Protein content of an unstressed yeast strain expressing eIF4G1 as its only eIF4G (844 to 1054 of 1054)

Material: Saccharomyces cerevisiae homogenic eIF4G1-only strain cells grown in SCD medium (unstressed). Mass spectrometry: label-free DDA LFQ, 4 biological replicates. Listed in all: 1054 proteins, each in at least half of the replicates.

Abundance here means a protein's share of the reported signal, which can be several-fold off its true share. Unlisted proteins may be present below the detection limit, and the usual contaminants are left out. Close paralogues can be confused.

RBK1 (Ribokinase): 57 ppm; SDS22 (Protein phosphatase 1 regulatory subunit SDS22): 57 ppm, seen in 3 of 4; GOS1 (Golgi SNAP receptor complex member 1): 57 ppm; PUT2 (Delta-1-pyrroline-5-carboxylate dehydrogenase, mitochondrial): 57 ppm, seen in 2 of 4; CKA2 (Casein kinase II subunit alpha'): 56 ppm, seen in 3 of 4; SKP1 (Suppressor of kinetochore protein 1): 56 ppm; TRM82 (tRNA (guanine-N(7)-)-methyltransferase non-catalytic subunit TRM82): 56 ppm, seen in 3 of 4; DST1 (Transcription elongation factor S-II): 56 ppm; WBP1 (Dolichyl-diphosphooligosaccharide--protein glycosyltransferase subunit WBP1): 56 ppm; NOP6 (Nucleolar protein 6): 56 ppm; CDC37 (Hsp90 co-chaperone Cdc37): 55 ppm, seen in 3 of 4; YPR172W (Pyridoxamine 5'-phosphate oxidase homolog): 55 ppm.
HEM1 (5-aminolevulinate synthase, mitochondrial): 55 ppm, seen in 3 of 4; GSH2 (Glutathione synthetase GSH2): 55 ppm; MAP2 (Methionine aminopeptidase 2): 55 ppm; ERB1 (Ribosome biogenesis protein ERB1): 55 ppm; UTP13 (U3 small nucleolar RNA-associated protein 13): 55 ppm; CSR1 (Phosphatidylinositol transfer protein CSR1): 54 ppm; MRN1 (RNA-binding protein MRN1): 54 ppm, seen in 3 of 4; CUB1 (Cu(2+) suppressing and bleomycin sensitive protein 1): 54 ppm; GCV2 (Glycine dehydrogenase (decarboxylating), mitochondrial): 54 ppm; CHO2 (Phosphatidylethanolamine N-methyltransferase): 53 ppm, seen in 3 of 4; NOP4 (Nucleolar protein 4): 53 ppm; CSE1 (Importin alpha re-exporter): 53 ppm.
PCS60 (Oxalate--CoA ligase): 53 ppm, seen in 3 of 4; CHA1 (Catabolic L-serine/threonine dehydratase): 53 ppm; SRP68 (Signal recognition particle subunit SRP68): 53 ppm; NOP12 (Nucleolar protein 12): 52 ppm; YOR283W (Broad-specificity phosphatase YOR283W): 52 ppm; ERV29 (ER-derived vesicles protein ERV29): 52 ppm, seen in 2 of 4; ELP2 (Elongator complex protein 2): 52 ppm, seen in 3 of 4; RHO3 (GTP-binding protein RHO3): 52 ppm; SRP14 (Signal recognition particle subunit SRP14): 51 ppm; IKI3 (Elongator complex protein 1): 51 ppm, seen in 3 of 4; NMT1 (Glycylpeptide N-tetradecanoyltransferase): 51 ppm, seen in 3 of 4; TDA3 (Putative oxidoreductase TDA3): 51 ppm, seen in 3 of 4.
ALG9 (Alpha-1,2-mannosyltransferase ALG9): 51 ppm; YMR178W (Uncharacterized protein YMR178W): 51 ppm; HTZ1 (Histone H2A.Z): 51 ppm, seen in 2 of 4; PTC3 (Protein phosphatase 2C homolog 3): 51 ppm; UTR4 (Enolase-phosphatase E1): 51 ppm, seen in 3 of 4; RLP24 (Ribosome biogenesis protein RLP24): 50 ppm, seen in 2 of 4; MNN11 (Probable alpha-1,6-mannosyltransferase MNN11): 50 ppm; VIP1 (Inositol hexakisphosphate and diphosphoinositol-pentakisphosphate kinase): 50 ppm, seen in 3 of 4; EMC4 (ER membrane protein complex subunit 4): 50 ppm; RFC3 (Replication factor C subunit 3): 50 ppm; RVS161 (Reduced viability upon starvation protein 161): 50 ppm; MSH2 (DNA mismatch repair protein MSH2): 50 ppm, seen in 3 of 4.
PIM1 (Lon protease homolog, mitochondrial): 50 ppm, seen in 3 of 4; NPA3 (GPN-loop GTPase 1): 49 ppm; PMR1 (Calcium-transporting ATPase 1): 49 ppm; YBT1 (ATP-dependent bile acid permease): 49 ppm; TRX3 (Thioredoxin-3, mitochondrial): 49 ppm; YLR257W (Uncharacterized protein YLR257W): 49 ppm; BCH1 (Protein BCH1): 49 ppm, seen in 3 of 4; GCV1 (Aminomethyltransferase, mitochondrial): 49 ppm, seen in 3 of 4; GPH1 (Glycogen phosphorylase): 48 ppm; CDC73 (Cell division control protein 73): 48 ppm; NTH1 (Cytosolic neutral trehalase): 48 ppm, seen in 3 of 4; ARG7 (Arginine biosynthesis bifunctional protein ArgJ, mitochondrial): 48 ppm.
NPL4 (Nuclear protein localization protein 4): 48 ppm, seen in 3 of 4; YOL098C (Uncharacterized protein YOL098C): 48 ppm; CDC11 (Cell division control protein 11): 47 ppm; UTP22 (U3 small nucleolar RNA-associated protein 22): 47 ppm, seen in 3 of 4; UBC1 (Ubiquitin-conjugating enzyme E2 1): 47 ppm; PCM1 (Phosphoacetylglucosamine mutase): 47 ppm, seen in 3 of 4; YRB2 (Ran-specific GTPase-activating protein 2): 47 ppm, seen in 3 of 4; NAB3 (Nuclear polyadenylated RNA-binding protein 3): 47 ppm, seen in 3 of 4; UBC13 (Ubiquitin-conjugating enzyme E2 13): 47 ppm, seen in 3 of 4; RCL1 (rRNA processing protein RCL1): 47 ppm, seen in 3 of 4; GCD6 (Translation initiation factor eIF2B subunit epsilon): 47 ppm; SSA4 (Heat shock protein SSA4): 46 ppm.
TPM1 (Tropomyosin-1): 46 ppm; EMC2 (ER membrane protein complex subunit 2): 45 ppm, seen in 3 of 4; ARG5,6 (Protein ARG5,6, mitochondrial): 45 ppm; DTD1 (D-aminoacyl-tRNA deacylase): 44 ppm, seen in 2 of 4; NUP133 (Nucleoporin NUP133): 44 ppm; DPH5 (Diphthine methyl ester synthase): 44 ppm, seen in 2 of 4; FAT1 (Very long-chain fatty acid transport protein): 43 ppm, seen in 3 of 4; IFA38 (Very-long-chain 3-oxoacyl-CoA reductase): 43 ppm; PBI2 (Protease B inhibitor 2): 43 ppm, seen in 3 of 4; RPA12 (DNA-directed RNA polymerase I subunit RPA12): 43 ppm, seen in 2 of 4; GGC1 (Mitochondrial GTP/GDP carrier protein 1): 43 ppm, seen in 3 of 4; EDC3 (Enhancer of mRNA-decapping protein 3): 43 ppm.
TRP4 (Anthranilate phosphoribosyltransferase): 43 ppm, seen in 3 of 4; EMC1 (ER membrane protein complex subunit 1): 43 ppm; FPR2 (Peptidyl-prolyl cis-trans isomerase FPR2): 43 ppm, seen in 2 of 4; GTT1 (Glutathione S-transferase 1): 42 ppm, seen in 3 of 4; NIT3 (Omega-amidase NIT3): 42 ppm, seen in 3 of 4; MEX67 (mRNA export factor MEX67): 42 ppm; DID2 (Vacuolar protein-sorting-associated protein 46): 42 ppm; SYP1 (Suppressor of yeast profilin deletion): 42 ppm, seen in 3 of 4; FMP41 (Oxaloacetate tautomerase FMP41, mitochondrial): 42 ppm, seen in 3 of 4; KRE6 (Beta-glucan synthesis-associated protein KRE6): 41 ppm; UTP5 (U3 small nucleolar RNA-associated protein 5): 41 ppm, seen in 3 of 4; ODC2 (Mitochondrial 2-oxodicarboxylate carrier 2): 41 ppm.
TFS1 (Carboxypeptidase Y inhibitor): 41 ppm; OSH7 (Oxysterol-binding protein homolog 7): 41 ppm, seen in 3 of 4; PUS4 (tRNA pseudouridine synthase 4): 41 ppm, seen in 3 of 4; SVP26 (Protein SVP26): 41 ppm; MRS6 (Rab proteins geranylgeranyltransferase component A): 41 ppm, seen in 2 of 4; EMW1 (Essential for maintenance of the cell wall protein 1): 40 ppm; CTR9 (RNA polymerase-associated protein CTR9): 40 ppm; RRP1 (Ribosomal RNA-processing protein 1): 40 ppm, seen in 3 of 4; NUP2 (Nucleoporin NUP2): 40 ppm, seen in 3 of 4; IMP4 (U3 small nucleolar ribonucleoprotein protein IMP4): 39 ppm; MKT1 (Post-transcriptional regulator MKT1): 39 ppm, seen in 3 of 4; PAP1 (Poly(A) polymerase): 39 ppm.
UFD2 (E4 ubiquitin-protein ligase UFD2): 39 ppm, seen in 3 of 4; GOR1 (Glyoxylate reductase 1): 39 ppm; ROK1 (ATP-dependent RNA helicase ROK1): 38 ppm; UGA1 (4-aminobutyrate aminotransferase): 38 ppm; TCB3 (Tricalbin-3): 38 ppm, seen in 3 of 4; TRS31 (Trafficking protein particle complex subunit 31): 38 ppm, seen in 3 of 4; NSP1 (Nucleoporin NSP1): 38 ppm; NOC2 (Nucleolar complex protein 2): 38 ppm; POM33 (Pore membrane protein of 33 kDa): 38 ppm, seen in 3 of 4; URB1 (Nucleolar pre-ribosomal-associated protein 1): 37 ppm; ATG27 (Autophagy-related protein 27): 37 ppm, seen in 2 of 4; ECM29 (Proteasome component ECM29): 37 ppm.
PUS7 (Multisubstrate pseudouridine synthase 7): 37 ppm, seen in 3 of 4; ATP15 (ATP synthase subunit epsilon, mitochondrial): 37 ppm, seen in 3 of 4; UBP2 (Ubiquitin carboxyl-terminal hydrolase 2): 37 ppm; SOL2/SOL1 (6-phosphogluconolactonase-like protein 2): 37 ppm; TAF14 (Transcription initiation factor TFIID subunit 14): 36 ppm; MSC7 (Putative aldehyde dehydrogenase-like protein YHR039C): 36 ppm, seen in 2 of 4; TOP2 (DNA topoisomerase 2): 35 ppm, seen in 3 of 4; LYS4 (Homoaconitase, mitochondrial): 35 ppm; CTS1 (Endochitinase): 35 ppm, seen in 2 of 4; RPB3 (DNA-directed RNA polymerase II subunit RPB3): 34 ppm, seen in 3 of 4; APL4 (AP-1 complex subunit gamma-1): 34 ppm, seen in 3 of 4; SPC1 (Signal peptidase complex subunit 1): 34 ppm, seen in 3 of 4.
RPB7 (DNA-directed RNA polymerase II subunit RPB7): 33 ppm, seen in 2 of 4; ERG3 (Delta(7)-sterol 5(6)-desaturase ERG3): 33 ppm, seen in 3 of 4; PNP1 (Purine nucleoside phosphorylase): 33 ppm, seen in 2 of 4; ERV46 (ER-derived vesicles protein ERV46): 33 ppm, seen in 2 of 4; NFU1 (NifU-like protein, mitochondrial): 32 ppm, seen in 3 of 4; MDY2 (Ubiquitin-like protein MDY2): 32 ppm; UTP4 (U3 small nucleolar RNA-associated protein 4): 32 ppm; OPI3 (Phosphatidyl-N-methylethanolamine N-methyltransferase): 32 ppm, seen in 2 of 4; NCE102 (Non-classical export protein 2): 31 ppm, seen in 2 of 4; DIC1 (Mitochondrial dicarboxylate transporter): 31 ppm, seen in 2 of 4; RRP9 (Ribosomal RNA-processing protein 9): 31 ppm, seen in 3 of 4; CDC10 (Cell division control protein 10): 30 ppm, seen in 2 of 4.
YCR090C (UPF0587 protein YCR090C): 30 ppm, seen in 3 of 4; SHS1 (Seventh homolog of septin 1): 29 ppm, seen in 3 of 4; CMK2 (Calcium/calmodulin-dependent protein kinase II): 29 ppm, seen in 3 of 4; DPH2 (2-(3-amino-3-carboxypropyl)histidine synthase subunit 2): 29 ppm, seen in 2 of 4; MAK5 (ATP-dependent RNA helicase MAK5): 29 ppm; RSC9 (Chromatin structure-remodeling complex subunit RSC9): 29 ppm, seen in 3 of 4; YPK1 (Serine/threonine-protein kinase YPK1): 29 ppm, seen in 3 of 4; YPT6 (GTP-binding protein YPT6): 28 ppm, seen in 2 of 4; RSM23 (Small ribosomal subunit protein mS29): 28 ppm, seen in 3 of 4; MAK21 (Ribosome biogenesis protein MAK21): 27 ppm, seen in 3 of 4; LCB1 (Serine palmitoyltransferase 1): 27 ppm, seen in 2 of 4; YKR070W (Mitochondrial hydrolase YKR070W): 27 ppm, seen in 2 of 4.
ATP4 (ATP synthase subunit 4, mitochondrial): 27 ppm, seen in 2 of 4; GLO2 (Hydroxyacylglutathione hydrolase, cytoplasmic isozyme): 26 ppm, seen in 2 of 4; ISD11 (Protein ISD11): 26 ppm, seen in 2 of 4; DNM1 (Dynamin-related protein DNM1): 26 ppm, seen in 3 of 4; STV1 (V-type proton ATPase subunit a, Golgi isoform): 26 ppm; PUS1 (tRNA pseudouridine synthase 1): 26 ppm, seen in 2 of 4; PRS4 (Ribose-phosphate pyrophosphokinase 4): 24 ppm, seen in 2 of 4; ALT1 (Alanine aminotransferase, mitochondrial): 24 ppm, seen in 2 of 4; CYC8 (General transcriptional corepressor CYC8): 23 ppm, seen in 2 of 4; ENT3 (Epsin-3): 23 ppm, seen in 3 of 4; MDH2 (Malate dehydrogenase, cytoplasmic): 22 ppm, seen in 2 of 4; LSM4 (LSM complex subunit LSM4): 22 ppm, seen in 2 of 4.
RER1 (Protein RER1): 22 ppm, seen in 2 of 4; NRD1 (Protein NRD1): 22 ppm, seen in 2 of 4; TRM1 (tRNA (guanine(26)-N(2))-dimethyltransferase, mitochondrial): 22 ppm, seen in 2 of 4; SFT2 (Protein transport protein SFT2): 22 ppm, seen in 2 of 4; RRP43 (Exosome complex component RRP43): 22 ppm, seen in 2 of 4; SST2 (Protein SST2): 22 ppm, seen in 2 of 4; ACO2 (Homocitrate dehydratase, mitochondrial): 21 ppm, seen in 2 of 4; GET2 (Golgi to ER traffic protein 2): 21 ppm, seen in 2 of 4; SNF1 (Carbon catabolite-derepressing protein kinase): 21 ppm, seen in 2 of 4; RSR1 (Ras-related protein RSR1): 21 ppm, seen in 2 of 4; RFA3 (Replication factor A protein 3): 21 ppm, seen in 2 of 4; VID27 (Vacuolar import and degradation protein 27): 20 ppm, seen in 2 of 4.
GCN3 (Translation initiation factor eIF2B subunit alpha): 20 ppm, seen in 2 of 4; IST2 (Increased sodium tolerance protein 2): 20 ppm, seen in 2 of 4; AIM29 (Altered inheritance rate of mitochondria protein 29): 20 ppm, seen in 2 of 4; GIM5 (Prefoldin subunit 5): 20 ppm, seen in 2 of 4; MDM38 (Mitochondrial distribution and morphology protein 38): 19 ppm, seen in 2 of 4; LCB2 (Serine palmitoyltransferase 2): 19 ppm, seen in 2 of 4; LAC1 (Ceramide synthase LAC1): 19 ppm, seen in 2 of 4; UTH1 (Probable secreted beta-glucosidase UTH1): 19 ppm, seen in 2 of 4; PDR16 (Phosphatidylinositol transfer protein PDR16): 18 ppm, seen in 2 of 4; SEC11 (Signal peptidase complex catalytic subunit SEC11): 18 ppm, seen in 2 of 4; CKS1 (Cyclin-dependent kinases regulatory subunit): 18 ppm, seen in 2 of 4; RTT10 (tRNA (34-2'-O)-methyltransferase regulator RTT10): 18 ppm, seen in 2 of 4.
ISW1 (ISWI chromatin-remodeling complex ATPase ISW1): 17 ppm, seen in 2 of 4; VPS13 (Intermembrane lipid transfer protein VPS13): 17 ppm, seen in 2 of 4; SCW4 (Probable family 17 glucosidase SCW4): 16 ppm, seen in 2 of 4; CDC39 (General negative regulator of transcription subunit 1): 16 ppm, seen in 2 of 4; YCK2 (Casein kinase I homolog 2): 16 ppm, seen in 2 of 4; NPL6 (Chromatin structure-remodeling complex subunit RSC7): 16 ppm, seen in 2 of 4; EFM4 (Protein-lysine N-methyltransferase EFM4): 16 ppm, seen in 2 of 4; YGL082W (Uncharacterized protein YGL082W): 16 ppm, seen in 2 of 4; MIC60 (MICOS complex subunit MIC60): 14 ppm, seen in 2 of 4; TSR1 (Ribosome biogenesis protein TSR1): 14 ppm, seen in 2 of 4; UTP6 (U3 small nucleolar RNA-associated protein 6): 14 ppm, seen in 2 of 4; MET22 (3'(2'),5'-bisphosphate nucleotidase): 14 ppm, seen in 2 of 4.
CTT1 (Catalase T): 14 ppm, seen in 2 of 4; AMD1 (AMP deaminase): 14 ppm, seen in 2 of 4; HSP12 (12 kDa heat shock protein): 14 ppm, seen in 2 of 4; SCH9 (Serine/threonine-protein kinase SCH9): 13 ppm, seen in 2 of 4; MAS2 (Mitochondrial-processing peptidase subunit alpha): 13 ppm, seen in 2 of 4; RPB11 (DNA-directed RNA polymerase II subunit RPB11): 13 ppm, seen in 2 of 4; HIS5 (Histidinol-phosphate aminotransferase): 11 ppm, seen in 2 of 4.